## Acyl-CoA dehydrogenase short/branched chain (ACADSB) in Oryctolagus cuniculus [A0A5F9CPT6]

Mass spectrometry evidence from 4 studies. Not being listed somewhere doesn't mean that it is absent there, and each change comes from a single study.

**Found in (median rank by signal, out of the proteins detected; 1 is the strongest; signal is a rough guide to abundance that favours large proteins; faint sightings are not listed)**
• liver (Oryctolagus cuniculus with Rabbit haemorrhagic disease virus) — #36 of 1200 (1 study)
• liver — #32 of 800 (3 studies, 28 to 35)
• heart left ventricle — #480 of 4300 (1 study)